== Macaca fascicularis LRRC47 Leucine rich repeat containing 47 ==

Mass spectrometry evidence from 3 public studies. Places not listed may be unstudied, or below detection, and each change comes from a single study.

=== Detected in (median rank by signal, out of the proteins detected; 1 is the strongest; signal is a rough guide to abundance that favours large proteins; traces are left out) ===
  cerebral cortex [rank 890 of 5300 (1 study)]
  spinal cord [rank 1100 of 5200 (1 study)]
  liver [rank 1200 of 4300 (1 study)]

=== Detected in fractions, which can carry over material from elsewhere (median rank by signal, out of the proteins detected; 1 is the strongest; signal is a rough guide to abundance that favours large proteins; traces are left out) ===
  cerebral cortex, synaptosomes [rank 430 of 7900 (1 study)]